# Drosophila melanogaster dipeptidyl-peptidase III (CG5618)

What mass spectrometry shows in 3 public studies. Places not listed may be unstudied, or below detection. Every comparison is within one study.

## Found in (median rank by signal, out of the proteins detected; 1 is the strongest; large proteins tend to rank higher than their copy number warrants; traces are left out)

• whole body  rank 1200 of 3100 (1 study)
• S2R+ cells  rank 2800 of 4300 (1 study)

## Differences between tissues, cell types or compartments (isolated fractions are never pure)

• Drosophila melanogaster | jump muscle vs flight muscle | 2× lower (n=2)